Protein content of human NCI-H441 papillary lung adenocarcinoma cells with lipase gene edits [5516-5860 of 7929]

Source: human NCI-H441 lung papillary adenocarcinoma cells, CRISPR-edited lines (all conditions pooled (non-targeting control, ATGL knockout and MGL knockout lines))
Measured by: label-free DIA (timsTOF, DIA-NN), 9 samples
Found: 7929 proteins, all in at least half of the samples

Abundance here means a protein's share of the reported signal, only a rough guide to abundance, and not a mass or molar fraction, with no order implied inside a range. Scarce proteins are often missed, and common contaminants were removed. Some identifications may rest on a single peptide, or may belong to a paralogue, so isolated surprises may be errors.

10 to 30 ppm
symbol,description
ABRACL,Costars family protein ABRACL
ABRAXAS1,BRCA1-A complex subunit Abraxas 1
ACAP1,"Arf-GAP with coiled-coil, ANK repeat and PH domain-containing protein 1"
ACOT11,Acyl-coenzyme A thioesterase 11
ADGRF5,Adhesion G protein-coupled receptor F5
AFF4,AF4/FMR2 family member 4
AIM2,Interferon-inducible protein AIM2
AKAP17A,A-kinase anchor protein 17A
AMBRA1,Activating molecule in BECN1-regulated autophagy protein 1
AMIGO2,Amphoterin-induced protein 2
ANAPC16,Anaphase-promoting complex subunit 16
ANKMY2,Ankyrin repeat and MYND domain-containing protein 2
APBB2,Amyloid beta precursor protein binding family B member 2
AREG,Amphiregulin
ARHGAP19,Rho GTPase-activating protein 19
ARHGEF10L,Rho guanine nucleotide exchange factor 10-like protein
ASCC1,Activating signal cointegrator 1 complex subunit 1
ATAD5,ATPase family AAA domain-containing protein 5
ATP13A2,Polyamine-transporting ATPase 13A2
BAG4,BAG family molecular chaperone regulator 4
BAP1,Ubiquitin carboxyl-terminal hydrolase BAP1
BBLN,Bublin coiled-coil protein
BCL3,B-cell lymphoma 3 protein
BLOC1S2,Biogenesis of lysosome-related organelles complex 1 subunit 2
BLTP3A,Bridge-like lipid transfer protein family member 3A
BMP1,Bone morphogenetic protein 1
BOLA3,BolA-like protein 3
BORCS7,BLOC-1-related complex subunit 7
BRIP1,Fanconi anemia group J protein
BUB1B,Mitotic checkpoint serine/threonine-protein kinase BUB1 beta
C19orf25,UPF0449 protein C19orf25
C2orf49,Ashwin
C5orf24,UPF0461 protein C5orf24
CACTIN,Splicing factor Cactin
CAMK1D,Calcium/calmodulin-dependent protein kinase type 1D
CAMSAP1,Calmodulin-regulated spectrin-associated protein 1
CAP2,Adenylyl cyclase-associated protein 2
CAPN15,Calpain-15
CBLL1,E3 ubiquitin-protein ligase Hakai
CBX8,Chromobox protein homolog 8
CCDC186,Coiled-coil domain-containing protein 186
CCM2,Cerebral cavernous malformations 2 protein
CCNB2,G2/mitotic-specific cyclin-B2
CCP110,Centriolar coiled-coil protein of 110 kDa
CDK19,Cyclin-dependent kinase 19
CDS2,Phosphatidate cytidylyltransferase 2
CEP250,Centrosome-associated protein CEP250
CETN3,Centrin-3
CFAP298,Cilia- and flagella-associated protein 298
CHAC2,Glutathione-specific gamma-glutamylcyclotransferase 2
CHCHD6,MICOS complex subunit MIC25
CHD3,Chromodomain-helicase-DNA-binding protein 3
CHKB,Choline/ethanolamine kinase
CHPF,Chondroitin sulfate synthase 2
CKS2,Cyclin-dependent kinases regulatory subunit 2
CLCN7,H(+)/Cl(-) exchange transporter 7
CMTR2,Cap-specific mRNA (nucleoside-2'-O-)-methyltransferase 2
COMMD1,COMM domain-containing protein 1
COMMD4,COMM domain-containing protein 4
COMTD1,Catechol O-methyltransferase domain-containing protein 1
CPPED1,Serine/threonine-protein phosphatase CPPED1
CTU1,Cytoplasmic tRNA 2-thiolation protein 1
CYB5R4,Cytochrome b5 reductase 4
CYP1B1,Cytochrome P450 1B1
CYTH3,Cytohesin-3
DCAF11,DDB1- and CUL4-associated factor 11
DCTN5,Dynactin subunit 5
DGKH,Diacylglycerol kinase eta
DIP2A,Disco-interacting protein 2 homolog A
DNAJC16,DnaJ homolog subfamily C member 16
DNAJC5,DnaJ homolog subfamily C member 5
DPAGT1,UDP-N-acetylglucosamine--dolichyl-phosphate N-acetylglucosaminephosphotransferase
DPH2,2-(3-amino-3-carboxypropyl)histidine synthase subunit 2
DUSP11,RNA/RNP complex-1-interacting phosphatase
DYM,Dymeclin
DYNC2I2,Cytoplasmic dynein 2 intermediate chain 2
DYNLT3,Dynein light chain Tctex-type 3
ECHDC2,"Enoyl-CoA hydratase domain-containing protein 2, mitochondrial"
EDEM1,ER degradation-enhancing alpha-mannosidase-like protein 1
EEF1AKMT1,EEF1A lysine methyltransferase 1
EIF2AK1,Eukaryotic translation initiation factor 2-alpha kinase 1
EIF4EBP2,Eukaryotic translation initiation factor 4E-binding protein 2
EMC9,ER membrane protein complex subunit 9
ENTPD6,Ectonucleoside triphosphate diphosphohydrolase 6
ERBB3,Receptor tyrosine-protein kinase erbB-3
EREG,Proepiregulin
ESRRA,Steroid hormone receptor ERR1
FAM120B,Constitutive coactivator of peroxisome proliferator-activated receptor gamma
FAM210A,Protein FAM210A
FAM241A,Uncharacterized protein FAM241A
FAM83B,Protein FAM83B
FAM8A1,Protein FAM8A1
FANCA,Fanconi anemia group A protein
FARP1,"FERM, ARHGEF and pleckstrin domain-containing protein 1"
FBXL12,F-box/LRR-repeat protein 12
FBXO45,F-box/SPRY domain-containing protein 1
FBXO6,F-box only protein 6
FBXO9,F-box only protein 9
FCSK,L-fucose kinase
FGD4,"FYVE, RhoGEF and PH domain-containing protein 4"
FOXO3,Forkhead box protein O3
GBP2,Guanylate-binding protein 2
GEMIN8,Gem-associated protein 8
GIGYF1,GRB10-interacting GYF protein 1
GK/GK3,Glycerol kinase
GNA14,Guanine nucleotide-binding protein subunit alpha-14
GPATCH8,G patch domain-containing protein 8
GPBP1L1,Vasculin-like protein 1
GPCPD1,Glycerophosphocholine phosphodiesterase GPCPD1
GPN1,GPN-loop GTPase 1
GPN3,GPN-loop GTPase 3
GRPEL2,"GrpE protein homolog 2, mitochondrial"
GSDMC,Gasdermin-C
GTF2H4,General transcription factor IIH subunit 4
HAUS4,HAUS augmin-like complex subunit 4
HECTD3,E3 ubiquitin-protein ligase HECTD3
HEMK2,Methyltransferase HEMK2
HERC3,Probable E3 ubiquitin-protein ligase HERC3
HKDC1,Hexokinase HKDC1
HPS3,BLOC-2 complex member HPS3
HSPA2,Heat shock-related 70 kDa protein 2
HSPB2,Heat shock protein beta-2
ID1,DNA-binding protein inhibitor ID-1
IFT140,Intraflagellar transport protein 140 homolog
IGF2,Insulin-like growth factor 2
INO80C,INO80 complex subunit C
IP6K1,Inositol hexakisphosphate kinase 1
ITM2B,Integral membrane protein 2B
ITM2C,Integral membrane protein 2C
ITPK1,Inositol-tetrakisphosphate 1-kinase
ITPRIPL2,"Inositol 1,4,5-trisphosphate receptor-interacting protein-like 2"
JUND,Transcription factor JunD
KATNB1,Katanin p80 WD40 repeat-containing subunit B1
KCTD3,BTB/POZ domain-containing protein KCTD3
KCTD9,BTB/POZ domain-containing protein KCTD9
KDF1,Keratinocyte differentiation factor 1
KDM1B,Lysine-specific histone demethylase 2
KHNYN,Protein KHNYN
KLF4,Krueppel-like factor 4
KLHDC2,Kelch domain-containing protein 2
KLHDC4,Kelch domain-containing protein 4
KLHL36,Kelch-like protein 36
KRIT1,Krev interaction trapped protein 1
KYAT1,Kynurenine--oxoglutarate transaminase 1
LAMTOR4,Ragulator complex protein LAMTOR4
LDB1,LIM domain-binding protein 1
LDLRAP1,Low density lipoprotein receptor adapter protein 1
LIAT1,Protein LIAT1
LIN37,Protein lin-37 homolog
LIN54,Protein lin-54 homolog
LIPH,Lipase member H
LMBR1,Limb region 1 protein homolog
LMBRD2,G-protein coupled receptor-associated protein LMBRD2
LONP2,"Lon protease homolog 2, peroxisomal"
LRP5,Low-density lipoprotein receptor-related protein 5
LRP8,Low-density lipoprotein receptor-related protein 8
LRSAM1,E3 ubiquitin-protein ligase LRSAM1
MACC1,Metastasis-associated in colon cancer protein 1
MACO1,Macoilin
MAGED1,Melanoma-associated antigen D1
MAGI3,"Membrane-associated guanylate kinase, WW and PDZ domain-containing protein 3"
MAN2C1,Alpha-mannosidase 2C1
MAU2,MAU2 chromatid cohesion factor homolog
MBD1,Methyl-CpG-binding domain protein 1
MCUB,"Calcium uniporter regulatory subunit MCUb, mitochondrial"
MEN1,Menin
MICU2,"Calcium uptake protein 2, mitochondrial"
MIS18A,Protein Mis18-alpha
MKNK1,MAP kinase-interacting serine/threonine-protein kinase 1
MKRN1,E3 ubiquitin-protein ligase makorin-1
MLLT6,Protein AF-17
MOB3A,MOB kinase activator 3A
MSL2,E3 ubiquitin-protein ligase MSL2
MTERF1,"Transcription termination factor 1, mitochondrial"
MTM1,Myotubularin
MTMR12,Myotubularin-related protein 12
MUC21,Mucin-21
MYCBP2,E3 ubiquitin-protein ligase MYCBP2
NAB1,NGFI-A-binding protein 1
NAGPA,N-acetylglucosamine-1-phosphodiester alpha-N-acetylglucosaminidase
NCK2,Cytoplasmic protein NCK2
NCOA2,Nuclear receptor coactivator 2
NCOA6,Nuclear receptor coactivator 6
NDUFAF1,"Complex I intermediate-associated protein 30, mitochondrial"
NDUFV3,"NADH dehydrogenase [ubiquinone] flavoprotein 3, mitochondrial"
NKTR,NK-tumor recognition protein
NMT2,Glycylpeptide N-tetradecanoyltransferase 2
NPHP4,Nephrocystin-4
NRP2,Neuropilin-2
NSMCE3,Non-structural maintenance of chromosomes element 3 homolog
NTAN1,Protein N-terminal asparagine amidohydrolase
NUDT15,Nucleotide triphosphate diphosphatase NUDT15
OSGEPL1,"tRNA N6-adenosine threonylcarbamoyltransferase, mitochondrial"
OXNAD1,Oxidoreductase NAD-binding domain-containing protein 1
PAFAH2,"Platelet-activating factor acetylhydrolase 2, cytoplasmic"
PAN3,PAN2-PAN3 deadenylation complex subunit PAN3
PANX1,Pannexin-1
PAXIP1,PAX-interacting protein 1
PBX2,Pre-B-cell leukemia transcription factor 2
PCDH7,Protocadherin-7
PDCD7,Programmed cell death protein 7
PDGFC,Platelet-derived growth factor C
PGPEP1,Pyroglutamyl-peptidase 1
PHAF1,Phagosome assembly factor 1
PICK1,PRKCA-binding protein
PIGM,"GPI alpha-1,4-mannosyltransferase I, catalytic subunit"
PIK3C2B,Phosphatidylinositol 4-phosphate 3-kinase C2 domain-containing subunit beta
PIK3CA,"Phosphatidylinositol 4,5-bisphosphate 3-kinase catalytic subunit alpha isoform"
PLA2R1,Secretory phospholipase A2 receptor
PLAUR,Urokinase plasminogen activator surface receptor
PNPLA2,Patatin-like phospholipase domain-containing protein 2
POLD4,DNA polymerase delta subunit 4
POLR2M,"DNA-directed RNA polymerase II subunit GRINL1A, isoforms 4/5"
POLRMT,"DNA-directed RNA polymerase, mitochondrial"
POM121C,Nuclear envelope pore membrane protein POM 121C
POMGNT1,"Protein O-linked-mannose beta-1,2-N-acetylglucosaminyltransferase 1"
POMK,Protein O-mannose kinase
PREPL,Prolyl endopeptidase-like
PRKCZ,Protein kinase C zeta type
PRKRIP1,PRKR-interacting protein 1
PROSER2,Proline and serine-rich protein 2
PRR14,Proline-rich protein 14
PRUNE1,Exopolyphosphatase PRUNE1
PRXL2C,Peroxiredoxin-like 2C
PUM2,Pumilio homolog 2
R3HDM2,R3H domain-containing protein 2
RAB11FIP5,Rab11 family-interacting protein 5
RABGAP1L,Rab GTPase-activating protein 1-like
RAD54B,DNA repair and recombination protein RAD54B
RARG,Retinoic acid receptor gamma
RBMXL1,"RNA binding motif protein, X-linked-like-1"
RC3H1,Roquin-1
RCOR3,REST corepressor 3
RECQL4,ATP-dependent DNA helicase Q4
RERE,Arginine-glutamic acid dipeptide repeats protein
RETREG2,Reticulophagy regulator 2
RETSAT,"All-trans-retinol 13,14-reductase"
RICTOR,Rapamycin-insensitive companion of mTOR
RIOK3,Serine/threonine-protein kinase RIO3
RMI2,RecQ-mediated genome instability protein 2
RNF149,E3 ubiquitin-protein ligase RNF149
RNF170,E3 ubiquitin-protein ligase RNF170
RNF31,E3 ubiquitin-protein ligase RNF31
RPS6KA5,Ribosomal protein S6 kinase alpha-5
RRAS2,Ras-related protein R-Ras2
RTF2,Replication termination factor 2
RTN4IP1,"NAD(P)H oxidoreductase RTN4IP1, mitochondrial"
RUNDC1,RUN domain-containing protein 1
RXRA,Retinoic acid receptor RXR-alpha
SAP30,Histone deacetylase complex subunit SAP30
SCAF1,"Splicing factor, arginine/serine-rich 19"
SCAI,Protein SCAI
SEMA4C,Semaphorin-4C
SENP7,Sentrin-specific protease 7
SETDB1,Histone-lysine N-methyltransferase SETDB1
SEZ6L2,Seizure 6-like protein 2
SGCE,Epsilon-sarcoglycan
SH3D19,SH3 domain-containing protein 19
SH3RF1,E3 ubiquitin-protein ligase SH3RF1
SHANK2,SH3 and multiple ankyrin repeat domains protein 2
SHARPIN,Sharpin
SHKBP1,SH3KBP1-binding protein 1
SIN3B,Paired amphipathic helix protein Sin3b
SKA3,Spindle and kinetochore-associated protein 3
SLC16A7,Monocarboxylate transporter 2
SLC25A15,Mitochondrial ornithine transporter 1
SLC25A43,Solute carrier family 25 member 43
SLC30A5,Proton-coupled zinc antiporter SLC30A5
SLC35A3,UDP-N-acetylglucosamine transporter
SLC39A8,Metal cation symporter ZIP8
SLC49A4,Solute carrier family 49 member 4
SLC4A7,Sodium bicarbonate cotransporter 3
SLC7A11,Cystine/glutamate transporter
SLC7A6OS,Probable RNA polymerase II nuclear localization protein SLC7A6OS
SLC9A8,Sodium/hydrogen exchanger 8
SMCR8,Guanine nucleotide exchange protein SMCR8
SNX21,Sorting nexin-21
SNX7,Sorting nexin-7
SORBS1,Sorbin and SH3 domain-containing protein 1
SPART,Spartin
SPAST,Spastin
SPATA33,Spermatogenesis-associated protein 33
ST3GAL1,"CMP-N-acetylneuraminate-beta-galactosamide-alpha-2,3-sialyltransferase 1"
STARD3NL,STARD3 N-terminal-like protein
SUDS3,Sin3 histone deacetylase corepressor complex component SDS3
SUMF1,Formylglycine-generating enzyme
SUMO3,Small ubiquitin-related modifier 3
SUPT7L,STAGA complex 65 subunit gamma
SYTL5,Synaptotagmin-like protein 5
TAF8,Transcription initiation factor TFIID subunit 8
TAMM41,"Phosphatidate cytidylyltransferase, mitochondrial"
TAP2,Antigen peptide transporter 2
TASOR2,Protein TASOR 2
TDRD1,Tudor domain-containing protein 1
TFDP1,Transcription factor Dp-1
TIMELESS,Protein timeless homolog
TIMM10B,Mitochondrial import inner membrane translocase subunit Tim10 B
TK2,"Thymidine kinase 2, mitochondrial"
TMEM131,Transmembrane protein 131
TMEM14C,Transmembrane protein 14C
TMEM161A,Transmembrane protein 161A
TMEM223,Transmembrane protein 223
TMEM258,Dolichyl-diphosphooligosaccharide--protein glycosyltransferase subunit TMEM258
TMEM38B,Trimeric intracellular cation channel type B
TMEM9,Proton-transporting V-type ATPase complex assembly regulator TMEM9
TOE1,Target of EGR1 protein 1
TONSL,Tonsoku-like protein
TOR2A,Torsin-2A
TRANK1,TPR and ankyrin repeat-containing protein 1
TRIM14,Tripartite motif-containing protein 14
TRIM4,E3 ubiquitin-protein ligase TRIM4
TRIP4,Activating signal cointegrator 1
TRMT6,tRNA (adenine(58)-N(1))-methyltransferase non-catalytic subunit TRM6
TRMT61A,tRNA (adenine(58)-N(1))-methyltransferase catalytic subunit TRMT61A
TRUB2,"Pseudouridylate synthase TRUB2, mitochondrial"
TSC2,Tuberin
TSKU,Tsukushi
TTK,Dual specificity protein kinase TTK
TUT1,Speckle targeted PIP5K1A-regulated poly(A) polymerase
UBR3,E3 ubiquitin-protein ligase UBR3
UIMC1,BRCA1-A complex subunit RAP80
UPRT,Uracil phosphoribosyltransferase homolog
USF2,Upstream stimulatory factor 2
USP43,Ubiquitin carboxyl-terminal hydrolase 43
UTP11,Probable U3 small nucleolar RNA-associated protein 11
VEGFA,"Vascular endothelial growth factor A, long form"
VPS13D,Intermembrane lipid transfer protein VPS13D
VPS16,Vacuolar protein sorting-associated protein 16 homolog
VPS37A,Vacuolar protein sorting-associated protein 37A
VPS39,Vam6/Vps39-like protein
VPS72,Vacuolar protein sorting-associated protein 72 homolog
WWOX,WW domain-containing oxidoreductase
XYLT2,Xylosyltransferase 2
YEATS4,YEATS domain-containing protein 4
ZDHHC17,Palmitoyltransferase ZDHHC17
ZER1,Protein zer-1 homolog
ZFP36L2,mRNA decay activator protein ZFP36L2
ZKSCAN1,Zinc finger protein with KRAB and SCAN domains 1
ZNF277,Zinc finger protein 277
ZNF280C,Zinc finger protein 280C
ZNF346,Zinc finger protein 346
ZNF384,Zinc finger protein 384
ZNF395,Zinc finger protein 395
ZNF592,Zinc finger protein 592
ZNF830,Zinc finger protein 830